## Protein content of human Huh-7 hepatocellular carcinoma cells [1-197 of 2369]

Huh-7 is a human hepatocellular carcinoma cell line grown in serum-containing medium. These cells were the control in a study of FNDC4, a fibronectin type III domain protein related to the myokine FNDC5/irisin whose extracellular part can be cleaved and released. Whole-cell lysates were analysed by label-free mass spectrometry.

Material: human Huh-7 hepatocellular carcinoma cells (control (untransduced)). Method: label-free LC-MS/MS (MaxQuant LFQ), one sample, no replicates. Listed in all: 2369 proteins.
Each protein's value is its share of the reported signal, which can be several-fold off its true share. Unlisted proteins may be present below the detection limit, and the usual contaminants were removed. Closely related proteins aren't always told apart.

{"rank": 1, "symbol": "ACTG1", "accession": "P63261", "amount (ppm)": 34000}
{"rank": 2, "symbol": "H2BC26", "accession": "Q8N257", "amount (ppm)": 26000}
{"rank": 3, "symbol": "H2AC20", "accession": "Q16777", "amount (ppm)": 22000}
{"rank": 4, "symbol": "H4C1", "accession": "P62805", "amount (ppm)": 20000}
{"rank": 5, "symbol": "ATP5F1A", "accession": "P25705", "amount (ppm)": 13000}
{"rank": 6, "symbol": "ATP5F1B", "accession": "P06576", "amount (ppm)": 13000}
{"rank": 7, "symbol": "HSP90AA1", "accession": "P07900", "amount (ppm)": 12000}
{"rank": 8, "symbol": "FASN", "accession": "P49327", "amount (ppm)": 11000}
{"rank": 9, "symbol": "CKAP4", "accession": "Q07065", "amount (ppm)": 9900}
{"rank": 10, "symbol": "HSPA5", "accession": "P11021", "amount (ppm)": 9600}
{"rank": 11, "symbol": "HSPA8", "accession": "P11142", "amount (ppm)": 9200}
{"rank": 12, "symbol": "CANX", "accession": "P27824", "amount (ppm)": 8700}
{"rank": 13, "symbol": "EEF1A1", "accession": "P68104", "amount (ppm)": 8600}
{"rank": 14, "symbol": "H1-2", "accession": "P16403", "amount (ppm)": 7600}
{"rank": 15, "symbol": "ACTN4", "accession": "O43707", "amount (ppm)": 7300}
{"rank": 16, "symbol": "HSP90B1", "accession": "P14625", "amount (ppm)": 7000}
{"rank": 17, "symbol": "ATP1A1", "accession": "P05023", "amount (ppm)": 6900}
{"rank": 18, "symbol": "H2BC13", "accession": "Q99880", "amount (ppm)": 6900}
{"rank": 19, "symbol": "RPN1", "accession": "P04843", "amount (ppm)": 6900}
{"rank": 20, "symbol": "TFRC", "accession": "P02786", "amount (ppm)": 6500}
{"rank": 21, "symbol": "CLTC", "accession": "Q00610", "amount (ppm)": 6300}
{"rank": 22, "symbol": "H3C15", "accession": "Q71DI3", "amount (ppm)": 6300}
{"rank": 23, "symbol": "HSP90AB1", "accession": "P08238", "amount (ppm)": 5900}
{"rank": 24, "symbol": "RAB1A", "accession": "P62820", "amount (ppm)": 5700}
{"rank": 25, "symbol": "HNRNPM", "accession": "P52272", "amount (ppm)": 5100}
{"rank": 26, "symbol": "TUBA1B", "accession": "P68363", "amount (ppm)": 5000}
{"rank": 27, "symbol": "SPTAN1", "accession": "Q13813", "amount (ppm)": 4900}
{"rank": 28, "symbol": "HNRNPA2B1", "accession": "P22626", "amount (ppm)": 4700}
{"rank": 29, "symbol": "RRBP1", "accession": "Q9P2E9", "amount (ppm)": 4600}
{"rank": 30, "symbol": "ANXA2", "accession": "P07355", "amount (ppm)": 4500}
{"rank": 31, "symbol": "SPTBN1", "accession": "Q01082", "amount (ppm)": 4400}
{"rank": 32, "symbol": "PHB2", "accession": "Q99623", "amount (ppm)": 4300}
{"rank": 33, "symbol": "GAPDH", "accession": "P04406", "amount (ppm)": 4200}
{"rank": 34, "symbol": "HSPA9", "accession": "P38646", "amount (ppm)": 4100}
{"rank": 35, "symbol": "VDAC1", "accession": "P21796", "amount (ppm)": 4000}
{"rank": 36, "symbol": "VCP", "accession": "P55072", "amount (ppm)": 3900}
{"rank": 37, "symbol": "TUBB4B", "accession": "P68371", "amount (ppm)": 3800}
{"rank": 38, "symbol": "HNRNPK", "accession": "P61978", "amount (ppm)": 3700}
{"rank": 39, "symbol": "BCAM", "accession": "P50895", "amount (ppm)": 3700}
{"rank": 40, "symbol": "HNRNPC", "accession": "P07910", "amount (ppm)": 3700}
{"rank": 41, "symbol": "HSPD1", "accession": "P10809", "amount (ppm)": 3700}
{"rank": 42, "symbol": "PHB1", "accession": "P35232", "amount (ppm)": 3500}
{"rank": 43, "symbol": "EEF2", "accession": "P13639", "amount (ppm)": 3400}
{"rank": 44, "symbol": "ATP2A2", "accession": "P16615", "amount (ppm)": 3400}
{"rank": 45, "symbol": "LMAN1", "accession": "P49257", "amount (ppm)": 3300}
{"rank": 46, "symbol": "POR", "accession": "P16435", "amount (ppm)": 3300}
{"rank": 47, "symbol": "RPN2", "accession": "P04844", "amount (ppm)": 3300}
{"rank": 48, "symbol": "SLC25A6", "accession": "P12236", "amount (ppm)": 3200}
{"rank": 49, "symbol": "NPM1", "accession": "P06748", "amount (ppm)": 3200}
{"rank": 50, "symbol": "P4HB", "accession": "P07237", "amount (ppm)": 3200}
{"rank": 51, "symbol": "MARCKS", "accession": "P29966", "amount (ppm)": 3200}
{"rank": 52, "symbol": "HNRNPA1", "accession": "P09651", "amount (ppm)": 3000}
{"rank": 53, "symbol": "H1-5", "accession": "P16401", "amount (ppm)": 3000}
{"rank": 54, "symbol": "DDOST", "accession": "P39656", "amount (ppm)": 2900}
{"rank": 55, "symbol": "IMMT", "accession": "Q16891", "amount (ppm)": 2800}
{"rank": 56, "symbol": "TLN1", "accession": "Q9Y490", "amount (ppm)": 2800}
{"rank": 57, "symbol": "CCT2", "accession": "P78371", "amount (ppm)": 2600}
{"rank": 58, "symbol": "GANAB", "accession": "Q14697", "amount (ppm)": 2600}
{"rank": 59, "symbol": "CCT8", "accession": "P50990", "amount (ppm)": 2500}
{"rank": 60, "symbol": "BSG", "accession": "P35613", "amount (ppm)": 2500}
{"rank": 61, "symbol": "CYB5B", "accession": "O43169", "amount (ppm)": 2400}
{"rank": 62, "symbol": "ENO1", "accession": "P06733", "amount (ppm)": 2400}
{"rank": 63, "symbol": "PKM", "accession": "P14618", "amount (ppm)": 2400}
{"rank": 64, "symbol": "RAB7A", "accession": "P51149", "amount (ppm)": 2300}
{"rank": 65, "symbol": "VDAC2", "accession": "P45880", "amount (ppm)": 2300}
{"rank": 66, "symbol": "ATL3", "accession": "Q6DD88", "amount (ppm)": 2300}
{"rank": 67, "symbol": "YWHAE", "accession": "P62258", "amount (ppm)": 2200}
{"rank": 68, "symbol": "LMNB1", "accession": "P20700", "amount (ppm)": 2200}
{"rank": 69, "symbol": "SLC3A2", "accession": "P08195", "amount (ppm)": 2200}
{"rank": 70, "symbol": "CAP1", "accession": "Q01518", "amount (ppm)": 2100}
{"rank": 71, "symbol": "IGF2BP1", "accession": "Q9NZI8", "amount (ppm)": 2100}
{"rank": 72, "symbol": "EIF4A1", "accession": "P60842", "amount (ppm)": 2100}
{"rank": 73, "symbol": "FADS2", "accession": "O95864", "amount (ppm)": 2100}
{"rank": 74, "symbol": "UQCRC2", "accession": "P22695", "amount (ppm)": 2000}
{"rank": 75, "symbol": "CCT4", "accession": "P50991", "amount (ppm)": 2000}
{"rank": 76, "symbol": "HNRNPH1", "accession": "P31943", "amount (ppm)": 2000}
{"rank": 77, "symbol": "NCL", "accession": "P19338", "amount (ppm)": 2000}
{"rank": 78, "symbol": "KTN1", "accession": "Q86UP2", "amount (ppm)": 2000}
{"rank": 79, "symbol": "CCT6A", "accession": "P40227", "amount (ppm)": 2000}
{"rank": 80, "symbol": "CYB5R3", "accession": "P00387", "amount (ppm)": 2000}
{"rank": 81, "symbol": "MATR3", "accession": "P43243", "amount (ppm)": 1900}
{"rank": 82, "symbol": "KRT18", "accession": "P05783", "amount (ppm)": 1900}
{"rank": 83, "symbol": "EPB41L2", "accession": "O43491", "amount (ppm)": 1900}
{"rank": 84, "symbol": "RAB2A", "accession": "P61019", "amount (ppm)": 1900}
{"rank": 85, "symbol": "ATP2B1", "accession": "P20020", "amount (ppm)": 1900}
{"rank": 86, "symbol": "CTNNA1", "accession": "P35221", "amount (ppm)": 1900}
{"rank": 87, "symbol": "BCAP31", "accession": "P51572", "amount (ppm)": 1900}
{"rank": 88, "symbol": "ACSL4", "accession": "O60488", "amount (ppm)": 1900}
{"rank": 89, "symbol": "KPNB1", "accession": "Q14974", "amount (ppm)": 1900}
{"rank": 90, "symbol": "RPL3", "accession": "P39023", "amount (ppm)": 1800}
{"rank": 91, "symbol": "UQCRC1", "accession": "P31930", "amount (ppm)": 1800}
{"rank": 92, "symbol": "RPL8", "accession": "P62917", "amount (ppm)": 1800}
{"rank": 93, "symbol": "CALM3", "accession": "P0DP25", "amount (ppm)": 1800}
{"rank": 94, "symbol": "GPD2", "accession": "P43304", "amount (ppm)": 1800}
{"rank": 95, "symbol": "CCT5", "accession": "P48643", "amount (ppm)": 1800}
{"rank": 96, "symbol": "GNB1", "accession": "P62873", "amount (ppm)": 1800}
{"rank": 97, "symbol": "PRDX1", "accession": "Q06830", "amount (ppm)": 1800}
{"rank": 98, "symbol": "SLC25A3", "accession": "Q00325", "amount (ppm)": 1800}
{"rank": 99, "symbol": "VAPA", "accession": "Q9P0L0", "amount (ppm)": 1800}
{"rank": 100, "symbol": "RTN4", "accession": "Q9NQC3", "amount (ppm)": 1700}
{"rank": 101, "symbol": "RAB11B", "accession": "Q15907", "amount (ppm)": 1700}
{"rank": 102, "symbol": "COX4I1", "accession": "P13073", "amount (ppm)": 1700}
{"rank": 103, "symbol": "CCT3", "accession": "P49368", "amount (ppm)": 1700}
{"rank": 104, "symbol": "ATP5PD", "accession": "O75947", "amount (ppm)": 1700}
{"rank": 105, "symbol": "TRIM28", "accession": "Q13263", "amount (ppm)": 1700}
{"rank": 106, "symbol": "RAB6A", "accession": "P20340", "amount (ppm)": 1700}
{"rank": 107, "symbol": "HADHA", "accession": "P40939", "amount (ppm)": 1700}
{"rank": 108, "symbol": "ATP5F1C", "accession": "P36542", "amount (ppm)": 1700}
{"rank": 109, "symbol": "ATP5PB", "accession": "P24539", "amount (ppm)": 1700}
{"rank": 110, "symbol": "DHCR24", "accession": "Q15392", "amount (ppm)": 1700}
{"rank": 111, "symbol": "STOML2", "accession": "Q9UJZ1", "amount (ppm)": 1700}
{"rank": 112, "symbol": "RPL4", "accession": "P36578", "amount (ppm)": 1700}
{"rank": 113, "symbol": "RAB1B", "accession": "Q9H0U4", "amount (ppm)": 1700}
{"rank": 114, "symbol": "PHGDH", "accession": "O43175", "amount (ppm)": 1600}
{"rank": 115, "symbol": "CTNNB1", "accession": "P35222", "amount (ppm)": 1600}
{"rank": 116, "symbol": "XRCC6", "accession": "P12956", "amount (ppm)": 1600}
{"rank": 117, "symbol": "AHNAK", "accession": "Q09666", "amount (ppm)": 1600}
{"rank": 118, "symbol": "RPL5", "accession": "P46777", "amount (ppm)": 1600}
{"rank": 119, "symbol": "ALDOA", "accession": "P04075", "amount (ppm)": 1600}
{"rank": 120, "symbol": "RHOA", "accession": "P61586", "amount (ppm)": 1600}
{"rank": 121, "symbol": "RPL6", "accession": "Q02878", "amount (ppm)": 1600}
{"rank": 122, "symbol": "LRPPRC", "accession": "P42704", "amount (ppm)": 1600}
{"rank": 123, "symbol": "XRCC5", "accession": "P13010", "amount (ppm)": 1600}
{"rank": 124, "symbol": "PRKDC", "accession": "P78527", "amount (ppm)": 1600}
{"rank": 125, "symbol": "TCP1", "accession": "P17987", "amount (ppm)": 1600}
{"rank": 126, "symbol": "PDIA6", "accession": "Q15084", "amount (ppm)": 1500}
{"rank": 127, "symbol": "ATP5PO", "accession": "P48047", "amount (ppm)": 1500}
{"rank": 128, "symbol": "MYH9", "accession": "P35579", "amount (ppm)": 1500}
{"rank": 129, "symbol": "PRKCSH", "accession": "P14314", "amount (ppm)": 1500}
{"rank": 130, "symbol": "CCT7", "accession": "Q99832", "amount (ppm)": 1500}
{"rank": 131, "symbol": "HSPA1B", "accession": "P0DMV9", "amount (ppm)": 1500}
{"rank": 132, "symbol": "LSS", "accession": "P48449", "amount (ppm)": 1500}
{"rank": 133, "symbol": "RPLP0", "accession": "P05388", "amount (ppm)": 1500}
{"rank": 134, "symbol": "LMNA", "accession": "P02545", "amount (ppm)": 1400}
{"rank": 135, "symbol": "RPL7", "accession": "P18124", "amount (ppm)": 1400}
{"rank": 136, "symbol": "PDIA3", "accession": "P30101", "amount (ppm)": 1400}
{"rank": 137, "symbol": "MT-CO2", "accession": "P00403", "amount (ppm)": 1400}
{"rank": 138, "symbol": "APMAP", "accession": "Q9HDC9", "amount (ppm)": 1400}
{"rank": 139, "symbol": "ITGB1", "accession": "P05556", "amount (ppm)": 1400}
{"rank": 140, "symbol": "PLIN3", "accession": "O60664", "amount (ppm)": 1400}
{"rank": 141, "symbol": "FLNA", "accession": "P21333", "amount (ppm)": 1400}
{"rank": 142, "symbol": "LRRC59", "accession": "Q96AG4", "amount (ppm)": 1400}
{"rank": 143, "symbol": "ESYT1", "accession": "Q9BSJ8", "amount (ppm)": 1400}
{"rank": 144, "symbol": "HNRNPU", "accession": "Q00839", "amount (ppm)": 1400}
{"rank": 145, "symbol": "DYNC1H1", "accession": "Q14204", "amount (ppm)": 1400}
{"rank": 146, "symbol": "DHX9", "accession": "Q08211", "amount (ppm)": 1400}
{"rank": 147, "symbol": "APOE", "accession": "P02649", "amount (ppm)": 1400}
{"rank": 148, "symbol": "COX5B", "accession": "P10606", "amount (ppm)": 1400}
{"rank": 149, "symbol": "NIPSNAP1", "accession": "Q9BPW8", "amount (ppm)": 1400}
{"rank": 150, "symbol": "TMED10", "accession": "P49755", "amount (ppm)": 1400}
{"rank": 151, "symbol": "RAP1B", "accession": "P61224", "amount (ppm)": 1400}
{"rank": 152, "symbol": "ALCAM", "accession": "Q13740", "amount (ppm)": 1400}
{"rank": 153, "symbol": "ANPEP", "accession": "P15144", "amount (ppm)": 1400}
{"rank": 154, "symbol": "PPIA", "accession": "P62937", "amount (ppm)": 1400}
{"rank": 155, "symbol": "RPL7A", "accession": "P62424", "amount (ppm)": 1300}
{"rank": 156, "symbol": "RPS3", "accession": "P23396", "amount (ppm)": 1300}
{"rank": 157, "symbol": "DHCR7", "accession": "Q9UBM7", "amount (ppm)": 1300}
{"rank": 158, "symbol": "PCBP1", "accession": "Q15365", "amount (ppm)": 1300}
{"rank": 159, "symbol": "SFPQ", "accession": "P23246", "amount (ppm)": 1300}
{"rank": 160, "symbol": "TECR", "accession": "Q9NZ01", "amount (ppm)": 1300}
{"rank": 161, "symbol": "HSD17B11", "accession": "Q8NBQ5", "amount (ppm)": 1300}
{"rank": 162, "symbol": "RAB14", "accession": "P61106", "amount (ppm)": 1300}
{"rank": 163, "symbol": "HSPB1", "accession": "P04792", "amount (ppm)": 1300}
{"rank": 164, "symbol": "CTNND1", "accession": "O60716", "amount (ppm)": 1300}
{"rank": 165, "symbol": "RPL10A", "accession": "P62906", "amount (ppm)": 1300}
{"rank": 166, "symbol": "ACADVL", "accession": "P49748", "amount (ppm)": 1300}
{"rank": 167, "symbol": "PON2", "accession": "Q15165", "amount (ppm)": 1300}
{"rank": 168, "symbol": "EBP", "accession": "Q15125", "amount (ppm)": 1300}
{"rank": 169, "symbol": "SURF4", "accession": "O15260", "amount (ppm)": 1300}
{"rank": 170, "symbol": "NME1", "accession": "P15531", "amount (ppm)": 1300}
{"rank": 171, "symbol": "RPS4X", "accession": "P62701", "amount (ppm)": 1300}
{"rank": 172, "symbol": "EEF1G", "accession": "P26641", "amount (ppm)": 1300}
{"rank": 173, "symbol": "H2AZ2", "accession": "Q71UI9", "amount (ppm)": 1300}
{"rank": 174, "symbol": "RPS3A", "accession": "P61247", "amount (ppm)": 1300}
{"rank": 175, "symbol": "PC", "accession": "P11498", "amount (ppm)": 1200}
{"rank": 176, "symbol": "HNRNPL", "accession": "P14866", "amount (ppm)": 1200}
{"rank": 177, "symbol": "PARP1", "accession": "P09874", "amount (ppm)": 1200}
{"rank": 178, "symbol": "ANXA6", "accession": "P08133", "amount (ppm)": 1200}
{"rank": 179, "symbol": "STT3A", "accession": "P46977", "amount (ppm)": 1200}
{"rank": 180, "symbol": "COX5A", "accession": "P20674", "amount (ppm)": 1200}
{"rank": 181, "symbol": "CYP51A1", "accession": "Q16850", "amount (ppm)": 1200}
{"rank": 182, "symbol": "HNRNPA3", "accession": "P51991", "amount (ppm)": 1200}
{"rank": 183, "symbol": "DDX39B", "accession": "Q13838", "amount (ppm)": 1200}
{"rank": 184, "symbol": "CFL1", "accession": "P23528", "amount (ppm)": 1100}
{"rank": 185, "symbol": "RDX", "accession": "P35241", "amount (ppm)": 1100}
{"rank": 186, "symbol": "AGPS", "accession": "O00116", "amount (ppm)": 1100}
{"rank": 187, "symbol": "RPS27A", "accession": "P62979", "amount (ppm)": 1100}
{"rank": 188, "symbol": "SCFD1", "accession": "Q8WVM8", "amount (ppm)": 1100}
{"rank": 189, "symbol": "CSE1L", "accession": "P55060", "amount (ppm)": 1100}
{"rank": 190, "symbol": "RPLP2", "accession": "P05387", "amount (ppm)": 1100}
{"rank": 191, "symbol": "AIFM1", "accession": "O95831", "amount (ppm)": 1100}
{"rank": 192, "symbol": "VDAC3", "accession": "Q9Y277", "amount (ppm)": 1100}
{"rank": 193, "symbol": "GSTP1", "accession": "P09211", "amount (ppm)": 1100}
{"rank": 194, "symbol": "PTBP1", "accession": "P26599", "amount (ppm)": 1100}
{"rank": 195, "symbol": "CDC42", "accession": "P60953", "amount (ppm)": 1100}
{"rank": 196, "symbol": "RAB5C", "accession": "P51148", "amount (ppm)": 1100}
{"rank": 197, "symbol": "SLC25A5", "accession": "P05141", "amount (ppm)": 1100}

Endoplasmic reticulum residents stand out among the most abundant proteins, including BiP (HSPA5), calnexin, endoplasmin, CKAP4, protein disulfide-isomerase and the oligosaccharyltransferase subunits RPN1 and RPN2. Fatty acid synthase and NADPH–cytochrome P450 reductase also rank high, in keeping with the lipogenic and drug-metabolising character of hepatoma cells.